## Homo sapiens GABRA3 Gamma-aminobutyric acid receptor subunit alpha-3

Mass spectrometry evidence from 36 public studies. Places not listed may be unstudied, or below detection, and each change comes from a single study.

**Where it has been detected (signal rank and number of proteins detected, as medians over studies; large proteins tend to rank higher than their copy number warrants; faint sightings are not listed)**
- iPSC-derived cortical neurons  no. 860 of 4600 (1 study)
- prefrontal cortex  no. 1800 of 8500 (1 study)
- hippocampus  no. 1400 of 4100 (1 study)
- iPSC-derived neurons  no. 2300 of 7500 (2 studies)
- hippocampal graft (Homo sapiens with Mus musculus)  no. 2500 of 7600 (1 study)
- cortical organoids  no. 2000 of 4900 (3 studies, 1500 to 2100)
- neurons  no. 2200 of 5800 (1 study)
- temporal cortex  no. 2100 of 4800 (2 studies, 1800 to 2400)
- temporal lobe  no. 1900 of 3800 (1 study)
- dentate gyrus  no. 2200 of 4900 (1 study)
- entorhinal cortex  no. 2200 of 4800 (1 study)
- iPSC-derived neural cells  no. 3300 of 8300 (1 study)
- iPSC-derived midbrain dopaminergic neurons  no. 3000 of 6800 (2 studies, 2800 to 3200)
- double-positive cells  no. 2900 of 5800 (1 study)
- parietal cortex  no. 2300 of 3700 (1 study)
- cerebral organoids  no. 3400 of 7300 (2 studies, 3000 to 3800)
- perirhinal cortex  no. 2900 of 4900 (1 study)
- frontal cortex  no. 2500 of 3700 (1 study)
- telencephalic organoids  no. 3300 of 5900 (1 study)
- brain  no. 3300 of 5500 (2 studies, 2400 to 4100)
- CA1 region of hippocampus  no. 3600 of 5300 (1 study)
- cerebral cortex  no. 3700 of 5600 (1 study)
- brain organoids (Homo sapiens with Oropouche virus)  no. 3600 of 5200 (1 study)
- induced pluripotent stem cells  no. 4600 of 7800 (3 studies, 2800 to 5100)
- neural progenitor cells  no. 4000 of 5700 (1 study)
- germinal vesicle oocytes  no. 4200 of 6000 (1 study)
- 2-cell embryo  no. 4200 of 6100 (1 study)
- iPSC-derived dopaminergic neurons  no. 5500 of 8800 (1 study)

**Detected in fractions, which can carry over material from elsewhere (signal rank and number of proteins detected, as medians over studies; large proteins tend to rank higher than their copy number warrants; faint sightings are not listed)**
- angular gyrus, sarkosyl-insoluble fraction  no. 1300 of 7500 (1 study)

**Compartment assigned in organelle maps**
- mitochondrion (UniProt gives postsynaptic cell membrane and cell membrane)  NCI-H2009 cells
- plasma membrane  iNeurons

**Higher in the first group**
- cortical organoids (IDMA medium) vs undifferentiated iPSCs, in 10-week cortical organoids differentiated from human induced pluripotent stem cells vs human induced pluripotent stem cells (UCLiOO017-A-1 line): 20-fold (n=3)
- cortical organoids (BrainPhys medium) vs undifferentiated iPSCs, in 10-week cortical organoids differentiated from human induced pluripotent stem cells vs human induced pluripotent stem cells (UCLiOO017-A-1 line): 5.4-fold (n=3)
- elesclomol with CuCl2 vs vehicle (DMSO), in human HT-1080 fibrosarcoma cells: 1.5-fold (n=3)
- Ngn2-induced neurons (18 days) vs hiPSCs, in human hiPSC-derived Ngn2-induced neurons vs human hiPSCs: 22-fold (n=2)
- 9 days of differentiation vs undifferentiated iPSCs, in human iPSC-derived NGN2-induced glial-free excitatory neurons (igNeurons) differentiated from iPSCs: 3-fold (n=3)
- day 15 vs day 9 of differentiation, in human iPSC-derived NGN2-induced glial-free excitatory neurons (igNeurons) differentiated from iPSCs: 3.5-fold (n=3)
- day 40 neurons vs undifferentiated iPSCs, in human iPSC-derived NGN2-induced glial-free excitatory neurons (igNeurons) differentiated from iPSCs: 14-fold (n=3)
- day 14 of neuronal induction vs undifferentiated iPSCs, in human iPSC-derived cells carrying doxycycline-inducible NGN2, cultured feeder-free: 2.8-fold (n=3)
- day 14 of neuronal differentiation vs undifferentiated iPSCs, in human KOLF2.1J iPSCs differentiated into neurons in culture: 2.2-fold (n=5)
- day 21 of neuronal differentiation vs undifferentiated iPSCs, in human KOLF2.1J iPSCs differentiated into neurons in culture: 4.7-fold (n=5)
- day 28 of neuronal differentiation vs undifferentiated iPSCs, in human KOLF2.1J iPSCs differentiated into neurons in culture: 5.6-fold (n=5)
- day 90 vs day 60, in intact dorsal forebrain-enriched telencephalic organoids grown from human H9 embryonic stem cells: 1.3-fold (n=3)

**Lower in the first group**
- prototypic OROV BeAn infection vs mock, in brain organoids derived from human induced pluripotent stem cells: 2.9-fold (n=3)
- embryoid body differentiation vs undifferentiated stem cells, in embryoid bodies differentiated from human H9 embryonic stem cells vs human H9 embryonic stem cells: 1.3-fold (n=3)
- embryoid body differentiation vs undifferentiated stem cells, in embryoid bodies differentiated from human HS980 embryonic stem cells vs human HS980 embryonic stem cells: 2.2-fold (n=3)
- day 1 vs day 0 of neuronal differentiation, in H9 human embryonic stem cells differentiating into induced neurons by NGN2 induction: 2-fold (n=2)
- day 2 vs day 0 of neuronal differentiation, in H9 human embryonic stem cells differentiating into induced neurons by NGN2 induction: 1.6-fold (n=2)
- day 4 vs day 0 of neuronal differentiation, in H9 human embryonic stem cells differentiating into induced neurons by NGN2 induction: 4.3-fold (n=2)
- day 6 vs day 0 of neuronal differentiation, in H9 human embryonic stem cells differentiating into induced neurons by NGN2 induction: 2.5-fold (n=2); this study has 3 more such comparisons
- day 7 of neuronal induction vs undifferentiated iPSCs, in human iPSC-derived cells carrying doxycycline-inducible NGN2, cultured feeder-free: 2.2-fold (n=3)
- iPSC-derived endothelial cells (day 21) vs undifferentiated iPSCs, in human iPSC-derived endothelial cells vs human induced pluripotent stem cells: quantified only in iPSC (n=3)
- day 7 of neuronal differentiation vs undifferentiated iPSCs, in human KOLF2.1J iPSCs differentiated into neurons in culture: 4.2-fold (n=5)
- HSV-1 (MOI 0.1, 5 days) vs mock infection, in human iPSC-derived (KOLF2.1J) neurons differentiated for 21 days: 1.6-fold (n=3)
- HSV-1 (MOI 1, 5 days) vs mock infection, in human iPSC-derived (KOLF2.1J) neurons differentiated for 21 days: 1.6-fold (n=3)
- day 120 vs day 40 in hSYN1::dTomato+ neurons, in hSYN1::dTomato-positive cells FACS-sorted from telencephalic organoids grown from human H9 dual reporter stem cells: 2.6-fold (n=3)

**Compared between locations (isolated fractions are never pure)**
- hSYN1::dTomato+ neurons vs SOX2::EGFP+ progenitors at day 40, in Homo sapiens: 2.7-fold higher (n=3)
- hSYN1::dTomato+ neurons vs SOX2::EGFP+ progenitors at day 60, in Homo sapiens: 1.9-fold higher (n=3)